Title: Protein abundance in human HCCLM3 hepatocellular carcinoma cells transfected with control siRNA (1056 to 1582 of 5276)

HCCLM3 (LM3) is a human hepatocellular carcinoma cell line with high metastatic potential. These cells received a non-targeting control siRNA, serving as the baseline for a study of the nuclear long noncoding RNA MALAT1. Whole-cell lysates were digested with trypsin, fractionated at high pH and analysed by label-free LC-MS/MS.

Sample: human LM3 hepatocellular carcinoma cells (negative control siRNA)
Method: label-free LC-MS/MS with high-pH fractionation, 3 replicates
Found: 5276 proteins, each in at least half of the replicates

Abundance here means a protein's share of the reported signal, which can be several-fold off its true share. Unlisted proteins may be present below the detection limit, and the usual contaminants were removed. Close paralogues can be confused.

Rank	Symbol	Protein id	Share (ppm)
1056	AIP	O00170	150
1057	ABCD3	P28288	150
1058	TMOD3	Q9NYL9	150
1059	SNRPD2	P62316	150
1060	HCFC1	P51610	150
1061	MAGED2	Q9UNF1	150
1062	HADHB	P55084	150
1063	NUP62	P37198	150
1064	CUL4A	Q13619	150
1065	RAD50	Q92878	150
1066	PGRMC1	O00264	150
1067	ATP2B1	P20020	150
1068	NDUFV1	P49821	150
1069	EEA1	Q15075	150
1070	RPA3	P35244	150
1071	KLC1	Q07866	150
1072	APMAP	Q9HDC9	150
1073	AKR7A2	O43488	150
1074	CERS2	Q96G23	150
1075	GIPC1	O14908	150
1076	PSIP1	O75475	150
1077	CAVIN2	O95810	150
1078	IFI16	Q16666	150
1079	API5	Q9BZZ5	150
1080	BOP1	Q14137	150
1081	STAT3	P40763	150
1082	NUDT5	Q9UKK9	150
1083	SRPRB	Q9Y5M8	150
1084	DDX42	Q86XP3	150
1085	AGL	P35573	150
1086	NIFK	Q9BYG3	150
1087	OSBP	P22059	150
1088	PSMB5	P28074	150
1089	AP2A2	O94973	150
1090	H1-0	P07305	150
1091	RAC1/RAC3	P63000	150
1092	SSR4	P51571	150
1093	CCAR1	Q8IX12	150
1094	H2AZ2/H2AZ1	Q71UI9	150
1095	GOLPH3	Q9H4A6	150
1096	XRN2	Q9H0D6	150
1097	HDAC2	Q92769	150
1098	PDAP1	Q13442	150
1099	WDR12	Q9GZL7	150
1100	SELENBP1	Q13228	150
1101	HMGN1	P05114	150
1102	SYMPK	Q92797	150
1103	POLR2B	P30876	150
1104	CASP9	P55211	150
1105	ECPAS	Q5VYK3	150
1106	PDLIM1	O00151	150
1107	PSMD4	P55036	150
1108	HM13	Q8TCT9	140
1109	SNX1	Q13596	140
1110	ADSL	P30566	140
1111	DAZAP1	Q96EP5	140
1112	HNRNPH2	P55795	140
1113	SNRPC	P09234	140
1114	MACF1	Q9UPN3	140
1115	HTATSF1	O43719	140
1116	RRM2	P31350	140
1117	HIBADH	P31937	140
1118	HDAC1	Q13547	140
1119	TMEM43	Q9BTV4	140
1120	TUBG1/TUBG2	P23258	140
1121	SMC4	Q9NTJ3	140
1122	DYNC1LI1	Q9Y6G9	140
1123	DDX47	Q9H0S4	140
1124	IDH3B	O43837	140
1125	SH3BGRL3	Q9H299	140
1126	SF3A3	Q12874	140
1127	SCFD1	Q8WVM8	140
1128	GFUS	Q13630	140
1129	TBCD	Q9BTW9	140
1130	MTAP	Q13126	140
1131	PSMD7	P51665	140
1132	ALCAM	Q13740	140
1133	APEH	P13798	140
1134	SLC30A1	Q9Y6M5	140
1135	TSNAX	Q99598	140
1136	DHCR7	Q9UBM7	140
1137	PSMB7	Q99436	140
1138	FN3K	Q9H479	140
1139	NDUFS3	O75489	140
1140	AKR1B10	O60218	140
1141	ELOC	Q15369	140
1142	PTBP2	Q9UKA9	140
1143	PML	P29590	140
1144	UAP1	Q16222	140
1145	GET3	O43681	140
1146	TOP2A	P11388	140
1147	CALD1	Q05682	140
1148	COPS3	Q9UNS2	140
1149	DECR1	Q16698	140
1150	SUCLG1	P53597	140
1151	UBXN1	Q04323	140
1152	GDI1	P31150	140
1153	PPP6R3	Q5H9R7	140
1154	LGALS3BP	Q08380	140
1155	SEC16A	O15027	130
1156	DDX19A	Q9NUU7	130
1157	IGBP1	P78318	130
1158	RPS27	P42677	130
1159	NAA10	P41227	130
1160	BZW2	Q9Y6E2	130
1161	SEC63	Q9UGP8	130
1162	SRP72	O76094	130
1163	INPPL1	O15357	130
1164	NUP43	Q8NFH3	130
1165	SOD2	P04179	130
1166	LRPAP1	P30533	130
1167	ITPA	Q9BY32	130
1168	PPP1R13L	Q8WUF5	130
1169	PAFAH1B2	P68402	130
1170	DBN1	Q16643	130
1171	STT3B	Q8TCJ2	130
1172	AP2M1	Q96CW1	130
1173	ARHGEF2	Q92974	130
1174	NCAPG	Q9BPX3	130
1175	MAPK1	P28482	130
1176	CORO1B	Q9BR76	130
1177	COX5A	P20674	130
1178	FLOT2	Q14254	130
1179	LIMCH1	Q9UPQ0	130
1180	CLINT1	Q14677	130
1181	HACD3	Q9P035	130
1182	SCP2	P22307	130
1183	USP24	Q9UPU5	130
1184	SEPTIN10	Q9P0V9	130
1185	NUDT21	O43809	130
1186	SON	P18583	130
1187	MUC13	Q9H3R2	130
1188	PNN	Q9H307	130
1189	LETM1	O95202	130
1190	GRPEL1	Q9HAV7	130
1191	GPD2	P43304	130
1192	ATP5PO	P48047	130
1193	H1-10	Q92522	130
1194	OASL	Q15646	130
1195	MAGEB2	O15479	130
1196	EIF3G	O75821	130
1197	SNRPB/SNRPN	P14678	130
1198	GOLGA2	Q08379	130
1199	SYAP1	Q96A49	130
1200	DIS3	Q9Y2L1	130
1201	PRPF4	O43172	130
1202	AHCYL1	O43865	130
1203	THOC2	Q8NI27	130
1204	SLC12A7	Q9Y666	130
1205	PELP1	Q8IZL8	130
1206	SMU1	Q2TAY7	130
1207	CTNNBL1	Q8WYA6	130
1208	EIF3K	Q9UBQ5	130
1209	STK26	Q9P289	130
1210	PAFAH1B1	P43034	130
1211	ANXA7	P20073	120
1212	CCDC47	Q96A33	120
1213	CPSF6	Q16630	120
1214	COX5B	P10606	120
1215	LIMS1	P48059	120
1216	AP1B1	Q10567	120
1217	VPS29	Q9UBQ0	120
1218	ILK	Q13418	120
1219	NSDHL	Q15738	120
1220	ADH5	P11766	120
1221	KPNA6	O60684	120
1222	PTPN1	P18031	120
1223	FTSJ3	Q8IY81	120
1224	ROCK2	O75116	120
1225	COPS5	Q92905	120
1226	ELAC2	Q9BQ52	120
1227	CSNK2B	P67870	120
1228	RFC3	P40938	120
1229	ARPC5	O15511	120
1230	NSFL1C	Q9UNZ2	120
1231	SKIC2	Q15477	120
1232	AKAP13	Q12802	120
1233	HK2	P52789	120
1234	NT5C3A	Q9H0P0	120
1235	ZNF326	Q5BKZ1	120
1236	PPP4C	P60510	120
1237	VAT1	Q99536	120
1238	UBQLN2	Q9UHD9	120
1239	DNAJC2	Q99543	120
1240	PSMD9	O00233	120
1241	SRSF9	Q13242	120
1242	ARHGAP21	Q5T5U3	120
1243	SMARCC1	Q92922	120
1244	EIF1AX/EIF1AY	P47813	120
1245	TMED2	Q15363	120
1246	CARS1	P49589	120
1247	POFUT1	Q9H488	120
1248	SNRPD1	P62314	120
1249	HSD17B12	Q53GQ0	120
1250	YKT6	O15498	120
1251	NOLC1	Q14978	120
1252	CLIP1	P30622	120
1253	BLVRA	P53004	120
1254	ECI1	P42126	120
1255	SERPINB1	P30740	120
1256	COPS4	Q9BT78	120
1257	DNPH1	O43598	120
1258	EPS8L2	Q9H6S3	120
1259	DIDO1	Q9BTC0	120
1260	ECI2	O75521	120
1261	SSR1	P43307	120
1262	OGT	O15294	120
1263	ATP6V0D1	P61421	120
1264	FAHD2A	Q96GK7	120
1265	USP47	Q96K76	120
1266	CPNE3	O75131	120
1267	CIAPIN1	Q6FI81	120
1268	PPIH	O43447	120
1269	SNX2	O60749	110
1270	USP39	Q53GS9	110
1271	DRG1	Q9Y295	110
1272	SCRIB	Q14160	110
1273	PACSIN3	Q9UKS6	110
1274	ENO3	P13929	110
1275	ESYT2	A0FGR8	110
1276	PGLS	O95336	110
1277	RBM4	Q9BWF3	110
1278	DDX39A	O00148	110
1279	COPZ1	P61923	110
1280	FXR1	P51114	110
1281	STAG2	Q8N3U4	110
1282	ALDH1B1	P30837	110
1283	PKP3	Q9Y446	110
1284	CYP51A1	Q16850	110
1285	ATG3	Q9NT62	110
1286	ADK	P55263	110
1287	DAD1	P61803	110
1288	MAP2K2	P36507	110
1289	GLOD4	Q9HC38	110
1290	DBNL	Q9UJU6	110
1291	LAMA5	O15230	110
1292	FANCI	Q9NVI1	110
1293	SMCHD1	A6NHR9	110
1294	PTPN11	Q06124	110
1295	SLC25A1	P53007	110
1296	UBE2V2	Q15819	110
1297	USP15	Q9Y4E8	110
1298	HSPA14	Q0VDF9	110
1299	TIAL1	Q01085	110
1300	CLIC4	Q9Y696	110
1301	GNG12	Q9UBI6	110
1302	PPME1	Q9Y570	110
1303	SCCPDH	Q8NBX0	110
1304	RAB35	Q15286	110
1305	HMOX2	P30519	110
1306	COL7A1	Q02388	110
1307	SCAMP3	O14828	110
1308	NDUFV2	P19404	110
1309	RAB21	Q9UL25	110
1310	POLD1	P28340	110
1311	DNAJC3	Q13217	110
1312	EXOSC10	Q01780	110
1313	NDUFA8	P51970	110
1314	ZRANB2	O95218	110
1315	NUP85	Q9BW27	110
1316	TSFM	P43897	110
1317	TCOF1	Q13428	110
1318	GATD3	P0DPI2	110
1319	STT3A	P46977	110
1320	SF3B5	Q9BWJ5	110
1321	TIMM8A	O60220	110
1322	CD44	P16070	110
1323	SEH1L	Q96EE3	110
1324	VTA1	Q9NP79	110
1325	LAMTOR5	O43504	110
1326	MOV10	Q9HCE1	110
1327	TM9SF4	Q92544	110
1328	CLTB	P09497	110
1329	FDFT1	P37268	110
1330	NMD3	Q96D46	110
1331	CLUH	O75153	110
1332	ITGA1	P56199	110
1333	PITPNB	P48739	110
1334	GADD45GIP1	Q8TAE8	110
1335	SRP68	Q9UHB9	110
1336	HNRNPLL	Q8WVV9	110
1337	PPM1G	O15355	110
1338	PRIM2	P49643	110
1339	PCBD1	P61457	110
1340	LAMB1	P07942	110
1341	IFIT2	P09913	110
1342	WDR44	Q5JSH3	110
1343	WDR3	Q9UNX4	100
1344	SLC1A5	Q15758	100
1345	STXBP2	Q15833	100
1346	SMAP	O00193	100
1347	NIT2	Q9NQR4	100
1348	PRPS2	P11908	100
1349	COPS2	P61201	100
1350	RRP1	P56182	100
1351	RHEB	Q15382	100
1352	PEA15	Q15121	100
1353	SDHB	P21912	100
1354	SNU13	P55769	100
1355	JPT2	Q9H910	100
1356	DARS2	Q6PI48	100
1357	TBL1XR1	Q9BZK7	100
1358	NDUFA9	Q16795	100
1359	HP1BP3	Q5SSJ5	100
1360	SF3B4	Q15427	100
1361	PTGR1	Q14914	100
1362	ARFGEF2	Q9Y6D5	100
1363	CDK2	P24941	100
1364	PFDN6	O15212	100
1365	EDF1	O60869	100
1366	ZYX	Q15942	100
1367	IMUP	Q9GZP8	100
1368	CTBP2	P56545	100
1369	SNX9	Q9Y5X1	100
1370	U2SURP	O15042	100
1371	PSMB2	P49721	100
1372	ADRM1	Q16186	100
1373	LSM14A	Q8ND56	100
1374	CAB39	Q9Y376	100
1375	MCMBP	Q9BTE3	100
1376	CEBPZ	Q03701	100
1377	PPIF	P30405	100
1378	GNPDA1	P46926	100
1379	UNC45A	Q9H3U1	100
1380	ILVBL	A1L0T0	100
1381	UBE2D3/UBE2D2	P61077	100
1382	CYLD	Q9NQC7	100
1383	UBE2M	P61081	100
1384	DDX27	Q96GQ7	100
1385	ATP5F1D	P30049	100
1386	NUP107	P57740	100
1387	RIF1	Q5UIP0	100
1388	COLGALT1	Q8NBJ5	99
1389	CUL2	Q13617	99
1390	LYPLA2	O95372	99
1391	NOSIP	Q9Y314	99
1392	FNDC3A	Q9Y2H6	99
1393	PTPA	Q15257	99
1394	S100A16	Q96FQ6	99
1395	MRE11	P49959	99
1396	HMGN5	P82970	98
1397	LPCAT1	Q8NF37	98
1398	BPNT1	O95861	98
1399	LIG1	P18858	98
1400	SLC16A3	O15427	98
1401	MANF	P55145	98
1402	ARPC3	O15145	98
1403	HSDL2	Q6YN16	98
1404	AQR	O60306	98
1405	GALK1	P51570	97
1406	MTRR	Q9UBK8	97
1407	RBM25	P49756	97
1408	RAB11FIP1	Q6WKZ4	97
1409	EWSR1	Q01844	97
1410	SMARCA4	P51532	97
1411	GNAS	P63092	97
1412	NDUFA13	Q9P0J0	97
1413	CTBP1	Q13363	97
1414	SARS2	Q9NP81	96
1415	DNAJC7	Q99615	96
1416	THOC1	Q96FV9	96
1417	STUB1	Q9UNE7	95
1418	SF3A2	Q15428	95
1419	TMED9	Q9BVK6	95
1420	DLST	P36957	95
1421	NCLN	Q969V3	95
1422	DHX16	O60231	95
1423	THOP1	P52888	95
1424	NHERF1	O14745	95
1425	SPR	P35270	95
1426	VAMP3	Q15836	95
1427	ANXA4	P09525	94
1428	MRPL27	Q9P0M9	94
1429	MTOR	P42345	94
1430	RAB9A	P51151	94
1431	POLD2	P49005	94
1432	PDCD4	Q53EL6	94
1433	SART3	Q15020	93
1434	AGO2	Q9UKV8	93
1435	TNPO3	Q9Y5L0	93
1436	RBM15	Q96T37	93
1437	NUCB2	P80303	93
1438	RALY	Q9UKM9	93
1439	GNG5	P63218	93
1440	NADK2	Q4G0N4	93
1441	MYCBP	Q99417	93
1442	SLK	Q9H2G2	93
1443	UBE4B	O95155	93
1444	PDCD10	Q9BUL8	93
1445	MOGS	Q13724	93
1446	ABCC1	P33527	93
1447	SPTBN2	O15020	93
1448	UBQLN4	Q9NRR5	92
1449	HAUS3	Q68CZ6	92
1450	CSTF2	P33240	92
1451	KIF21A	Q7Z4S6	92
1452	ARMCX3	Q9UH62	92
1453	AP1G1	O43747	92
1454	RNPS1	Q15287	92
1455	NPM3	O75607	92
1456	UFM1	P61960	91
1457	TGM2	P21980	91
1458	POLR2A	P24928	91
1459	THOC5	Q13769	91
1460	AFG3L2	Q9Y4W6	91
1461	RPRD2	Q5VT52	91
1462	CISD1	Q9NZ45	91
1463	PSMB6	P28072	90
1464	PSMD8	P48556	90
1465	DDX23	Q9BUQ8	90
1466	ANXA11	P50995	90
1467	PAK2	Q13177	90
1468	PPP1CB	P62140	90
1469	ARPC1A	Q92747	90
1470	RBM8A	Q9Y5S9	90
1471	NAA50	Q9GZZ1	90
1472	P3H2	Q8IVL5	90
1473	ARL1	P40616	90
1474	RAD23A	P54725	90
1475	RBM12	Q9NTZ6	90
1476	PMPCB	O75439	90
1477	RAB1A	P62820	90
1478	DNM2	P50570	90
1479	P3H1	Q32P28	90
1480	DHCR24	Q15392	90
1481	TRIM16	O95361	89
1482	SLC25A24	Q6NUK1	89
1483	DCAF1	Q9Y4B6	89
1484	DHX36	Q9H2U1	89
1485	CLPX	O76031	89
1486	GAMT	Q14353	89
1487	AASDHPPT	Q9NRN7	88
1488	BROX	Q5VW32	88
1489	SPCS1	Q9Y6A9	88
1490	MRPL37	Q9BZE1	88
1491	ME1	P48163	88
1492	SHTN1	A0MZ66	88
1493	RAVER1	Q8IY67	87
1494	TES	Q9UGI8	87
1495	HDGFL2	Q7Z4V5	87
1496	GID8	Q9NWU2	87
1497	FBXO2	Q9UK22	87
1498	DMD	P11532	87
1499	CHMP4A	Q9BY43	87
1500	WDR33	Q9C0J8	86
1501	TIMM50	Q3ZCQ8	86
1502	UTP20	O75691	86
1503	CSTF2T	Q9H0L4	86
1504	CNOT9	Q92600	86
1505	NUP188	Q5SRE5	86
1506	PPP1R2/PPP1R2B	P41236	86
1507	SPART	Q8N0X7	86
1508	P4HA2	O15460	86
1509	SAFB	Q15424	86
1510	CLPTM1L	Q96KA5	86
1511	NDUFA5	Q16718	86
1512	RAB18	Q9NP72	85
1513	PHPT1	Q9NRX4	85
1514	NXF1	Q9UBU9	85
1515	MRPL4	Q9BYD3	85
1516	SEC61B	P60468	85
1517	IDH3G	P51553	85
1518	CPOX	P36551	85
1519	CD59	P13987	85
1520	CISD2	Q8N5K1	85
1521	KDM1A	O60341	85
1522	PHIP	Q8WWQ0	85
1523	HCCS	P53701	85
1524	TST	Q16762	85
1525	MRTO4	Q9UKD2	85
1526	LUZP1	Q86V48	85
1527	MIX23	Q4VC31	85
1528	PRPF40A	O75400	84
1529	SMARCC2	Q8TAQ2	84
1530	PPP1R12A	O14974	84
1531	UROD	P06132	84
1532	GNAI3	P08754	84
1533	SART1	O43290	84
1534	PRPF3	O43395	84
1535	GOLGA3	Q08378	84
1536	NENF	Q9UMX5	84
1537	ANKLE2	Q86XL3	84
1538	YWHAH	Q04917	84
1539	OAT	P04181	84
1540	SPAG9	O60271	84
1541	FAM98B	Q52LJ0	84
1542	RPA2	P15927	84
1543	PABPN1	Q86U42	84
1544	SUMO2	P61956	84
1545	STXBP1	P61764	84
1546	NIPBL	Q6KC79	84
1547	ZC3H15	Q8WU90	84
1548	ARFGAP1	Q8N6T3	84
1549	EXOSC2	Q13868	84
1550	CHMP4B	Q9H444	84
1551	ARPC5L	Q9BPX5	83
1552	FHL2	Q14192	83
1553	MRI1	Q9BV20	83
1554	SAMHD1	Q9Y3Z3	83
1555	MCCC2	Q9HCC0	83
1556	ANKRD17	O75179	83
1557	HEXB	P07686	83
1558	POLR1C	O15160	83
1559	RHOT2	Q8IXI1	83
1560	PSMB8	P28062	83
1561	MRPS22	P82650	83
1562	TOP2B	Q02880	83
1563	SLIRP	Q9GZT3	83
1564	SH3BGRL	O75368	83
1565	PCNP	Q8WW12	82
1566	ACP1	P24666	82
1567	DDX54	Q8TDD1	82
1568	PUS7	Q96PZ0	82
1569	SH3GL1	Q99961	82
1570	DNAJC11	Q9NVH1	82
1571	TUBGCP4	Q9UGJ1	82
1572	PRPSAP2	O60256	82
1573	GPRC5A	Q8NFJ5	81
1574	CDK4	P11802	81
1575	PYM1	Q9BRP8	81
1576	DAP3	P51398	81
1577	ADNP	Q9H2P0	81
1578	SETDB1	Q15047	81
1579	UNC13D	Q70J99	81
1580	PRKAA1	Q13131	81
1581	GPKOW	Q92917	81
1582	RO60	P10155	81